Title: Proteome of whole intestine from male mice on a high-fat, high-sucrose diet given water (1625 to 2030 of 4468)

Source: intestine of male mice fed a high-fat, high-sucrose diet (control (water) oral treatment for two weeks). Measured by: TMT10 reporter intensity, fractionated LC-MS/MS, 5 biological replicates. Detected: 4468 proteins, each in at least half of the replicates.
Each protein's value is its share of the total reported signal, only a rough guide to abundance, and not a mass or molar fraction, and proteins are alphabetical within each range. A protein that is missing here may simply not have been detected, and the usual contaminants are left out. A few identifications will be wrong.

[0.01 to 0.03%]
gene	accession	protein
2900026A02Rik	A0A1B0GR85	RIKEN cDNA 2900026A02 gene
Abcb8	Q9CXJ4	Mitochondrial potassium channel ATP-binding subunit
Abcg5	Q99PE8	ATP-binding cassette sub-family G member 5
Acbd3	A0A0R4J079	Golgi resident protein GCP60
Acot7	E9PYH2	Cytosolic acyl coenzyme A thioester hydrolase
Acp1	Q9D358	Low molecular weight phosphotyrosine protein phosphatase
Acss2	A2AQN4	Propionate--CoA ligase
Actl6a	Q9Z2N8	Actin-like protein 6A
Acy3	Q91XE4	N-acyl-aromatic-L-amino acid amidohydrolase (carboxylate-forming)
Ado	Q6PDY2	2-aminoethanethiol dioxygenase
Ago2	Q8CJG0	Protein argonaute-2
Agpat3	Q9D517	1-acyl-sn-glycerol-3-phosphate acyltransferase gamma
Alox15	P39654	Polyunsaturated fatty acid lipoxygenase ALOX15
Amacr	O09174	Alpha-methylacyl-CoA racemase
Aoc1	E9PYN9	Amine oxidase
Apmap	Q9D7N9	Adipocyte plasma membrane-associated protein
Arfip1	G5E8V9	Arfaptin-1
Arhgap17	Q3UIA2	Rho GTPase-activating protein 17
Aspscr1	Q8VBT9	Tether containing UBX domain for GLUT4
Atp1b3	P97370	Sodium/potassium-transporting ATPase subunit beta-3
Atp6v1c1	Q9Z1G3	V-type proton ATPase subunit C 1
Bag3	Q9JLV1	BAG family molecular chaperone regulator 3
Bag6	Q9Z1R2	Large proline-rich protein BAG6
Banf1	O54962	Barrier-to-autointegration factor
Bcap29	Q61334	B-cell receptor-associated protein 29
Bin2	S4R2J8	Bridging integrator 2
Birc6	O88738	Dual E2 ubiquitin-conjugating enzyme/E3 ubiquitin-protein ligase BIRC6
Bnip1	Q6QD59	Vesicle transport protein SEC20
Bphl	Q8R164	Serine hydrolase BPHL
Bzw2	Q91VK1	eIF5-mimic protein 1
Capn2	O08529	Calpain-2 catalytic subunit
Carhsp1	Q9CR86	Calcium-regulated heat stable protein 1
Cbx3	Q9DCC5	Cbx3 protein
Ccdc47	Q9D024	PAT complex subunit CCDC47
Ccdc93	Q7TQK5	Coiled-coil domain-containing protein 93
Celf1	P28659	CUGBP Elav-like family member 1
Ces2a	Q8QZR3	Pyrethroid hydrolase Ces2a
Cfb	P04186	Complement factor B
Cherp	G5E8I8	Calcium homeostasis endoplasmic reticulum protein
Chp1	P61022	Calcineurin B homologous protein 1
Cisd2	Q9CQB5	CDGSH iron-sulfur domain-containing protein 2
Ckap4	Q8BMK4	Cytoskeleton-associated protein 4
Clasp1	E9Q6L0	CLIP-associating protein 1
Clca4b	Q3UW98	Chloride channel accessory 4B
Cldn3	Q9Z0G9	Claudin-3
Clpb	Q60649	Mitochondrial disaggregase
Clpp	O88696	ATP-dependent Clp protease proteolytic subunit, mitochondrial
Clybl	Q8R4N0	Citramalyl-CoA lyase, mitochondrial
Cnn2	Q08093	Calponin-2
Cnpy3	Q9DAU1	Protein canopy homolog 3
Comtd1	Q8BIG7	Catechol O-methyltransferase domain-containing protein 1
Cops2	P61202	COP9 signalosome complex subunit 2
Cops4	O88544	COP9 signalosome complex subunit 4
Cox7c	P17665	Cytochrome c oxidase subunit 7C, mitochondrial
Cpox	P36552	Oxygen-dependent coproporphyrinogen-III oxidase, mitochondrial
Cpped1	Q8BFS6	Serine/threonine-protein phosphatase CPPED1
Creld2	Q9CYA0	Protein disulfide isomerase Creld2
Crkl	P47941	Crk-like protein
Crybg2	A0A2I3BQG2	Crystallin beta-gamma domain-containing 2
Cryzl1	D3Z6I4	Quinone oxidoreductase-like protein 1
Csad	Q9DBE0	Cysteine sulfinic acid decarboxylase
Csk	P41241	Tyrosine-protein kinase CSK
Cstf2	Q8BIQ5	Cleavage stimulation factor subunit 2
Ctps1	P70698	CTP synthase 1
Ctsc	P97821	Dipeptidyl peptidase 1
Cul1	Q9WTX6	Cullin-1
Dag1	Q62165	Dystroglycan 1
Ddx6	P54823	Probable ATP-dependent RNA helicase DDX6
Dhfr	P00375	Dihydrofolate reductase
Dhodh	O35435	Dihydroorotate dehydrogenase (quinone), mitochondrial
Dhrs7b	Q99J47	Dehydrogenase/reductase SDR family member 7B
Dnajb1	Q9QYJ3	DnaJ homolog subfamily B member 1
Dnajb11	Q99KV1	DnaJ homolog subfamily B member 11
Dnajc13	D4AFX7	DnaJ heat shock protein family (Hsp40) member C13
Dock7	A2A9M4	Dedicator of cytokinesis protein 7
Dpt	Q9QZZ6	Dermatopontin
Dtx3l	Q3UIR3	E3 ubiquitin-protein ligase DTX3L
Dync1i2	A2BFF8	Cytoplasmic dynein 1 intermediate chain 2
Dync1li2	Q6PDL0	Cytoplasmic dynein 1 light intermediate chain 2
Ecpas	Q6PDI5	Proteasome adapter and scaffold protein ECM29
Efnb1	P52795	Ephrin-B1
Eif2ak2	Q03963	Interferon-induced, double-stranded RNA-activated protein kinase
Eif2b4	Q61749	Translation initiation factor eIF2B subunit delta
Eif3i	Q9QZD9	Eukaryotic translation initiation factor 3 subunit I
Eif6	O55135	Eukaryotic translation initiation factor 6
Endog	O08600	Endonuclease G, mitochondrial
Erlin1	Q91X78	Erlin-1
F2	P19221	Prothrombin
Fam3c	G5E911	Protein FAM3C
Fam83h	A0A571BFA7	Protein FAM83H
Fam98b	Q80VD1	Protein FAM98B
Fam98c	E9PYD1	Family with sequence similarity 98, member C
Fdx1	P46656	Adrenodoxin, mitochondrial
Fis1	G3X9U9	Mitochondrial fission 1 protein
Fut8	Q9WTS2	Alpha-(1,6)-fucosyltransferase
Galnt1	O08912	Polypeptide N-acetylgalactosaminyltransferase 1
Gatad2b	Q8VHR5	Transcriptional repressor p66-beta
Gbf1	Q6DFZ1	Golgi-specific brefeldin A-resistance guanine nucleotide exchange factor 1
Gcdh	A0A0A0MQ68	Glutaryl-CoA dehydrogenase, mitochondrial
Gga1	Q8R0H9	ADP-ribosylation factor-binding protein GGA1
Git2	E9PVA6	ARF GTPase-activating protein GIT2
Gnb1	P62874	Guanine nucleotide-binding protein G(I)/G(S)/G(T) subunit beta-1
Gng5	Q80SZ7	Guanine nucleotide-binding protein G(I)/G(S)/G(O) subunit gamma-5
Golga2	A0A6I8MX07	Golgin subfamily A member 2
Golgb1	E9QAH1	Golgi autoantigen, golgin subfamily b, macrogolgin 1
Gosr1	O88630	Golgi SNAP receptor complex member 1
Gps1	G3UXW9	COP9 signalosome complex subunit 1
Gripap1	Q8VD04	GRIP1-associated protein 1
Gstk1	Q9DCM2	Glutathione S-transferase kappa 1
Gtf2f2	Q8R0A0	General transcription factor IIF subunit 2
H3-3a	P84244	Histone H3.3
Hdhd3	Q9CYW4	Haloacid dehalogenase-like hydrolase domain-containing protein 3
Hectd3	Q3U487	E3 ubiquitin-protein ligase HECTD3
Helz2	A2AS03	Helicase with zinc finger domain 2
Hmbs	P22907	Porphobilinogen deaminase
Hmgn1	P18608	Non-histone chromosomal protein HMG-14
Hpcal1	P62748	Hippocalcin-like protein 1
Hpgd	Q8VCC1	15-hydroxyprostaglandin dehydrogenase [NAD(+)]
Huwe1	Q7TMY8	E3 ubiquitin-protein ligase HUWE1
Iah1	A0A1Y7VKA0	Isoamyl acetate-hydrolyzing esterase 1 homolog
Ifi47	Q61635	GTP-binding protein
Igtp	Q9DCE9	Immunity-related GTPase family M protein 3
Inpp5b	Q8K337	Type II inositol 1,4,5-trisphosphate 5-phosphatase
Ipo7	Q9EPL8	Importin-7
Iscu	Q9D7P6	Iron-sulfur cluster assembly enzyme ISCU
Itgav	A2AKI5	Integrin alpha-V
Itsn1	E9Q3I4	Intersectin-1
Kctd12	A0A0R4J2B2	BTB/POZ domain-containing protein KCTD12
Kdsr	Q6GV12	3-ketodihydrosphingosine reductase
Klk1	P15947	Kallikrein-1
Kpna2	P52293	Importin subunit alpha-1
L2hgdh	Q91YP0	L-2-hydroxyglutarate dehydrogenase, mitochondrial
Lactb2	Q99KR3	Endoribonuclease LACTB2
Lamp2	P17047	Lysosome-associated membrane glycoprotein 2
Llgl2	Q3TJ91	LLGL scribble cell polarity complex component 2
Lrrc1	Q80VQ1	Leucine-rich repeat-containing protein 1
Luc7l3	Q5SUF2	Luc7-like protein 3
Lypd8l	Q6YI28	EP1
Macf1	B1ARU4	Microtubule-actin cross-linking factor 1
Magohb	Q9CQL1	Protein mago nashi homolog 2
Man1a1	P45700	Mannosyl-oligosaccharide 1,2-alpha-mannosidase IA
Man2a1	P27046	Alpha-mannosidase 2
Mapkapk3	Q3UMW7	MAP kinase-activated protein kinase 3
Mb	P04247	Myoglobin
Mfap1b	C0HKD9	Microfibrillar-associated protein 1B
Mfn2	Q80U63	Mitofusin-2
Micu1	Q8VCX5	Calcium uptake protein 1, mitochondrial
Mob4	Q6PEB6	MOB-like protein phocein
Mocs1	Q5RKZ7	Molybdenum cofactor biosynthesis protein 1
Mogs	Q80UM7	Mannosyl-oligosaccharide glucosidase
Mrpl43	Q5RL20	39S ribosomal protein L43, mitochondrial
Mrpl55	Q9CZ83	Large ribosomal subunit protein mL55
Mrpl58	Q8R035	Large ribosomal subunit protein mL62
Mrps35	Q8BJZ4	Small ribosomal subunit protein mS35
Mrps7	Q80X85	Small ribosomal subunit protein uS7m
Mrps9	Q9D7N3	Small ribosomal subunit protein uS9m
Mtrex	Q9CZU3	Exosome RNA helicase MTR4
Myef2	A2ATP6	Myelin expression factor 2
Myo1c	Q9WTI7	Unconventional myosin-Ic
Myo1e	E9Q634	Unconventional myosin-Ie
Nap1l4	B7ZNL2	Nap1l4 protein
Ndrg2	Q9QYG0	Protein NDRG2
Ndufa6	Q9CQZ5	NADH dehydrogenase [ubiquinone] 1 alpha subcomplex subunit 6
Ndufab1	F8WJ64	Acyl carrier protein
Ndufb6	Q3UIU2	NADH dehydrogenase [ubiquinone] 1 beta subcomplex subunit 6
Ndufv3	Q3U422	Complex I-9kD
Niban1	Q3UW53	Protein Niban 1
Niban2	Q8R1F1	Protein Niban 2
Nlrp6	Q91WS2	NACHT, LRR and PYD domains-containing protein 6
Nop58	Q6DFW4	Nucleolar protein 58
Nptn	H3BIX4	Neuroplastin
Nsdhl	Q9R1J0	Sterol-4-alpha-carboxylate 3-dehydrogenase, decarboxylating
Nt5c	Q9JM14	5'(3')-deoxyribonucleotidase, cytosolic type
Nudt12	Q9DCN1	NAD-capped RNA hydrolase NUDT12
Nudt16	Q6P3D0	U8 snoRNA-decapping enzyme
Nufip2	Q5F2E7	FMR1-interacting protein NUFIP2
Nup155	Q99P88	Nuclear pore complex protein Nup155
Nup205	B9EJ54	Nucleoporin 205
Nup50	Q9JIH2	Nuclear pore complex protein Nup50
Ogfr	Q99PG2	Opioid growth factor receptor
Oplah	Q8K010	5-oxoprolinase
Pabpc4	A3KFU5	Polyadenylate-binding protein
Paics	Q9DCL9	Bifunctional phosphoribosylaminoimidazole carboxylase/phosphoribosylaminoimidazole succinocarboxamide synthetase
Palm	Q9Z0P4	Paralemmin-1
Pals1	Q9JLB2	Protein PALS1
Parp4	E9PYK3	Protein mono-ADP-ribosyltransferase PARP4
Pcbd1	P61458	Pterin-4-alpha-carbinolamine dehydratase
Pck1	Q9Z2V4	Phosphoenolpyruvate carboxykinase, cytosolic [GTP]
Pdcd4	Q61823	Programmed cell death protein 4
Pdk2	Q9JK42	[Pyruvate dehydrogenase (acetyl-transferring)] kinase isozyme 2, mitochondrial
Pdlim2	Q8R1G6	PDZ and LIM domain protein 2
Pex19	Q8VCI5	Peroxisomal biogenesis factor 19
Pfkfb4	Q6DTY7	6-phosphofructo-2-kinase/fructose-2,6-bisphosphatase 4
Pfkm	P47857	ATP-dependent 6-phosphofructokinase, muscle type
Pip4k2c	Q91XU3	Phosphatidylinositol 5-phosphate 4-kinase type-2 gamma
Plaa	P27612	Phospholipase A-2-activating protein
Plekha5	A0A0N4SUU0	Pleckstrin homology domain-containing, family A member 5
Poldip2	Q91VA6	Polymerase delta-interacting protein 2
Poldip3	Q8BG81	Polymerase delta-interacting protein 3
Ppif	Q99KR7	Peptidyl-prolyl cis-trans isomerase F, mitochondrial
Ppm1g	Q61074	Protein phosphatase 1G
Ppp1r12c	Q3UMT1	Protein phosphatase 1 regulatory subunit 12C
Ppp4c	P97470	Serine/threonine-protein phosphatase 4 catalytic subunit
Ppp6c	Q9CQR6	Serine/threonine-protein phosphatase 6 catalytic subunit
Prpf31	Q8CCF0	U4/U6 small nuclear ribonucleoprotein Prp31
Psip1	Q99JF8	PC4 and SFRS1-interacting protein
Psme3	P61290	Proteasome activator complex subunit 3
Pstpip2	Q99M15	Proline-serine-threonine phosphatase-interacting protein 2
Ptgr3	Q8BGC4	Prostaglandin reductase-3
Ptgs1	P22437	Prostaglandin G/H synthase 1
Ptpa	P58389	Serine/threonine-protein phosphatase 2A activator
Pvalb	P32848	Parvalbumin alpha
Pycard	Q9EPB4	Apoptosis-associated speck-like protein containing a CARD
Pycr3	Q9DCC4	Pyrroline-5-carboxylate reductase 3
Rab5a	Q9CQD1	Ras-related protein Rab-5A
Rad21	Q61550	Double-strand-break repair protein rad21 homolog
Rala	P63321	Ras-related protein Ral-A
Ranbp3	Q9CT10	Ran-binding protein 3
Rbbp7	Q60973	Histone-binding protein RBBP7
Rbm5	Q91YE7	RNA-binding protein 5
Rbm8a	A0A0G2JFX7	RNA-binding protein 8A
Reep5	G3X8R0	Receptor expression-enhancing protein
Reg4	Q9D8G5	Regenerating islet-derived protein 4
Rela	Q04207	Transcription factor p65
Rgn	Q64374	Regucalcin
Rida	P52760	2-iminobutanoate/2-iminopropanoate deaminase
Rigi	Q6Q899	Antiviral innate immune response receptor RIG-I
Rnf40	A0A0X1KG60	E3 ubiquitin protein ligase
Rock1	P70335	Rho-associated protein kinase 1
Rp2	Q9EPK2	Protein XRP2
Rpia	P47968	Ribose-5-phosphate isomerase
Rpl22l1	Q9D7S7	Ribosomal protein eL22-like 1
Rpl35	Q6ZWV7	Large ribosomal subunit protein uL29
Rpl36	P47964	Large ribosomal subunit protein eL36
Rps15	P62843	Small ribosomal subunit protein uS19
Rsu1	Q01730	Ras suppressor protein 1
Sar1b	Q9CQC9	Small COPII coat GTPase SAR1B
Sardh	Q99LB7	Sarcosine dehydrogenase, mitochondrial
Sarnp	Q9D1J3	SAP domain-containing ribonucleoprotein
Scamp5	Q9JKD3	Secretory carrier-associated membrane protein 5
Scpep1	Q920A5	Retinoid-inducible serine carboxypeptidase
Sdcbp2	Q99JZ0	Syntenin-2
Sec23ip	G3X928	SEC23-interacting protein
Sec61a1	P61620	Protein transport protein Sec61 subunit alpha isoform 1
Selenof	Q9ERR7	Selenoprotein F
Sepsecs	Q6P6M7	O-phosphoseryl-tRNA(Sec) selenium transferase
Septin8	B7ZC46	Septin-8
Serpina1d	Q00897	Alpha-1-antitrypsin 1-4
Sh3bp1	P55194	SH3 domain-binding protein 1
Sh3glb1	Q9JK48	Endophilin-B1
Shpk	Q9D5J6	Sedoheptulokinase
Slc12a7	Q9WVL3	Solute carrier family 12 member 7
Slc25a11	Q9CR62	Mitochondrial 2-oxoglutarate/malate carrier protein
Slc26a6	Q8CIW6	Solute carrier family 26 member 6
Slc44a1	A2AMH4	Choline transporter-like protein 1
Slc4a7	F8VQC9	Anion exchange protein
Smad4	P97471	Mothers against decapentaplegic homolog 4
Smc2	Q8CG48	Structural maintenance of chromosomes protein 2
Sncg	Q9Z0F7	Gamma-synuclein
Snrpd2	P62317	Small nuclear ribonucleoprotein Sm D2
Snrpd3	P62320	Small nuclear ribonucleoprotein Sm D3
Snrpg	P62309	Small nuclear ribonucleoprotein G
Snx2	Q9CWK8	Sorting nexin-2
Snx7	F8WI30	Sorting nexin-7
Spg20	D3Z3F8	Spastic paraplegia 20, spartin (Troyer syndrome) homolog (human)
Spg7	D3YZN4	Paraplegin
Sra1	Q80VJ2	Steroid receptor RNA activator 1
Srsf4	Q542V3	Serine/arginine-rich-splicing factor 4
Srsf5	O35326	Serine/arginine-rich splicing factor 5
Stx12	Q9ER00	Syntaxin-12
Stx18	Q8VDS8	Syntaxin-18
Stx7	Q8BH40	Syntaxin-7
Stxbp3	Q60770	Syntaxin-binding protein 3
Sumo3	G3UWX9	Small ubiquitin-related modifier 3
Suox	Q8R086	Sulfite oxidase, mitochondrial
Supt6h	Q62383	Transcription elongation factor SPT6
Tacc1	Q6Y685	Transforming acidic coiled-coil-containing protein 1
Tbcd	Q8BYA0	Tubulin-specific chaperone D
Tbrg4	Q91YM4	FAST kinase domain-containing protein 4
Tfip11	Q9ERA6	Tuftelin-interacting protein 11
Thoc1	Q8R3N6	THO complex subunit 1
Thumpd3	P97770	tRNA (guanine(6)-N(2))-methyltransferase THUMP3
Tinag	Q9WUR0	Tubulo-interstitial nephritis antigen
Tiprl	Q8BH58	TIP41-like protein
Tmed7	E9Q7G1	Transmembrane p24-trafficking protein 7
Tmem109	Q3UBX0	Voltage-gated monoatomic cation channel TMEM109
Tomm20	Q9DCC8	Mitochondrial import receptor subunit TOM20 homolog
Top2a	Q01320	DNA topoisomerase 2-alpha
Tpd52l2	A2AUD5	Tumor protein D54
Trip11	H3BJG4	Thyroid hormone receptor interactor 11
Trnt1	Q8K1J6	CCA tRNA nucleotidyltransferase 1, mitochondrial
Trpm4	Q7TN37	Transient receptor potential cation channel subfamily M member 4
Tsn	Q62348	Translin
Tst	P52196	Thiosulfate sulfurtransferase
Ttll12	Q3UDE2	Tubulin--tyrosine ligase-like protein 12
Tubb5	P99024	Tubulin beta-5 chain
Txndc12	Q9CQU0	Thioredoxin domain-containing protein 12
Txndc17	Q9CQM5	Thioredoxin domain-containing protein 17
Txnrd2	A0A0M3HEQ0	Thioredoxin-disulfide reductase
Ubxn1	A0A498WFS2	UBX domain-containing protein 1
Ubxn4	A0A0R4J078	UBX domain-containing protein 4
Ufl1	Q8CCJ3	E3 UFM1-protein ligase 1
Vasp	P70460	Vasodilator-stimulated phosphoprotein
Vat1	Q62465	Synaptic vesicle membrane protein VAT-1 homolog
Vps29	Q9QZ88	Vacuolar protein sorting-associated protein 29
Vps36	Q91XD6	Vacuolar protein-sorting-associated protein 36
Wasl	Q91YD9	Actin nucleation-promoting factor WASL
Wdr5	P61965	WD repeat-containing protein 5
Wipf1	Q8K1I7	WAS/WASL-interacting protein family member 1
Xpo1	Q6P5F9	Exportin-1
Yy1	Q00899	Transcriptional repressor protein YY1
Znf207	Q9JMD0	BUB3-interacting and GLEBS motif-containing protein ZNF207
Zpr1	Q62384	Zinc finger protein ZPR1

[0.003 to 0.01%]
symbol	accession	protein_name
Aarsd1	Q3THG9	Alanyl-tRNA editing protein Aarsd1
Acot8	P58137	Acyl-coenzyme A thioesterase 8
Adsl	P54822	Adenylosuccinate lyase
Aldoart2	A6ZI47	Fructose-bisphosphate aldolase
Amdhd2	F7CUP3	Amidohydrolase domain-containing protein 2
Aoc3	O70423	Amine oxidase [copper-containing] 3
Arfgef2	A2A5R2	Brefeldin A-inhibited guanine nucleotide-exchange protein 2
Arhgap5	P97393	Rho GTPase-activating protein 5
Atg3	Q9CPX6	Ubiquitin-like-conjugating enzyme ATG3
Auh	A0A0R4J023	Methylglutaconyl-CoA hydratase, mitochondrial
Blvra	Q9CY64	Biliverdin reductase A
Cdk11b	A2A9P6	Cyclin-dependent kinase 11B
Cds1	P98191	Phosphatidate cytidylyltransferase 1
Chordc1	Q9D1P4	Cysteine and histidine-rich domain-containing protein 1
Cog4	Q8R1U1	Conserved oligomeric Golgi complex subunit 4
Col12a1	Q60847	Collagen alpha-1(XII) chain
Ctrl	Q9ER05	Chymopasin
Cyp27a1	Q9DBG1	Sterol 26-hydroxylase, mitochondrial
Ddx17	Q501J6	Probable ATP-dependent RNA helicase DDX17
Dis3	Q9CSH3	Exosome complex exonuclease RRP44
Dnajc10	Q9DC23	DnaJ homolog subfamily C member 10
Dpy30	Q99LT0	Protein dpy-30 homolog
Eny2	Q9JIX0	Transcription and mRNA export factor ENY2
Ero1a	Q8R180	ERO1-like protein alpha
Etf1	Q8BWY3	Eukaryotic peptide chain release factor subunit 1
Far2	Q7TNT2	Fatty acyl-CoA reductase 2
Fnbp1l	E9PUK3	Formin-binding protein 1-like
G3bp2	P97379	Ras GTPase-activating protein-binding protein 2
Glrx5	Q80Y14	Glutaredoxin-related protein 5, mitochondrial
Gnai2	P08752	Guanine nucleotide-binding protein G(i) subunit alpha-2
Gsk3b	E9QAQ5	Glycogen synthase kinase-3 beta
Hk2	O08528	Hexokinase-2
Hnrnpll	Q921F4	Heterogeneous nuclear ribonucleoprotein L-like
Hsd17b8	P50171	(3R)-3-hydroxyacyl-CoA dehydrogenase
Htatsf1	Q8BGC0	17S U2 SnRNP complex component HTATSF1
Igbp1	Q61249	Immunoglobulin-binding protein 1
Igf2r	Q07113	Cation-independent mannose-6-phosphate receptor
Itpa	Q9D892	Inosine triphosphate pyrophosphatase
Kdm1a	A3KG93	Lysine-specific histone demethylase
Lamb2	Q61292	Laminin subunit beta-2
Lamp1	P11438	Lysosome-associated membrane glycoprotein 1
Lin7c	O88952	Protein lin-7 homolog C
Magt1	A2ADH1	Dolichyl-diphosphooligosaccharide--protein glycosyltransferase subunit MAGT1
Map2k2	Q91YS7	Dual-specificity mitogen-activated protein kinase kinase 2
Mapk13	Q9Z1B7	Mitogen-activated protein kinase 13
Mrpl13	Q9D1P0	Large ribosomal subunit protein uL13m
Mrpl45	Q9D0Q7	Large ribosomal subunit protein mL45
Mrpl46	Q9EQI8	Large ribosomal subunit protein mL46
Mrps30	Q9D0G0	Large ribosomal subunit protein mL65
Nae1	Q8VBW6	NEDD8-activating enzyme E1 regulatory subunit
Naip2	Q9QUK4	Baculoviral IAP repeat-containing protein 1b
Ndufaf2	Q59J78	NADH dehydrogenase [ubiquinone] 1 alpha subcomplex assembly factor 2
Ndufaf3	Q9JKL4	NADH dehydrogenase [ubiquinone] 1 alpha subcomplex assembly factor 3
Nmi	O35309	N-myc-interactor
Npl	Q9DCJ9	N-acetylneuraminate lyase
Npm3	Q9CPP0	Nucleoplasmin-3
Nucb2	P81117	Nucleobindin-2
Nup214	Q80U93	Nuclear pore complex protein Nup214
Oard1	Q8R5F3	ADP-ribose glycohydrolase OARD1
Patj	A0A571BEG7	InaD-like protein
Paxbp1	P58501	PAX3- and PAX7-binding protein 1
Pbdc1	Q9D0B6	Protein PBDC1
Pbld1	Q9DCG6	Phenazine biosynthesis-like domain-containing protein 1
Pdk3	Q922H2	[Pyruvate dehydrogenase (acetyl-transferring)] kinase isozyme 3, mitochondrial
Ppp1r10	Q80W00	Serine/threonine-protein phosphatase 1 regulatory subunit 10
Preb	D3Z3S1	Prolactin regulatory element-binding protein
Psmd9	Q9CR00	26S proteasome non-ATPase regulatory subunit 9
Psmg1	Q9JK23	Proteasome assembly chaperone 1
Pspc1	Q8R326	Paraspeckle component 1
Ptpn23	Q6PB44	Tyrosine-protein phosphatase non-receptor type 23
Pus1	Q9WU56	Pseudouridylate synthase 1 homolog
Rab6a	P35279	Ras-related protein Rab-6A
Rac2	Q05144	Ras-related C3 botulinum toxin substrate 2
Raver1	Q9CW46	Ribonucleoprotein PTB-binding 1
Scfd1	Q8BRF7	Sec1 family domain-containing protein 1
Sf3a2	D3YW09	Splicing factor 3A subunit 2
Skic3	F8VPK0	Superkiller complex protein 3
Skt	A2AQ25	Sickle tail protein
Ssrp1	Q08943	FACT complex subunit SSRP1
Stat1	Q8C3V4	Signal transducer and activator of transcription
Stk25	Q9Z2W1	Serine/threonine-protein kinase 25
Stt3b	A0A0R4J0D3	Dolichyl-diphosphooligosaccharide--protein glycotransferase
Synj2bp	Q9D6K5	Synaptojanin-2-binding protein
Synpo	E9Q3E2	Synaptopodin
Tex264	E9Q137	Testis-expressed protein 264 homolog
Thap4	Q6P3Z3	Peroxynitrite isomerase THAP4
Tns3	Q5SSZ5	Tensin-3
Uba3	Q8C878	NEDD8-activating enzyme E1 catalytic subunit
Ube2l6	Q9QZU9	Ubiquitin/ISG15-conjugating enzyme E2 L6
Ube2v2	Q9D2M8	Ubiquitin-conjugating enzyme E2 variant 2
Ube3a	O08759	Ubiquitin-protein ligase E3A
Wbp11	Q923D5	WW domain-binding protein 11
Zranb2	D3Z4U0	Zinc finger Ran-binding domain-containing protein 2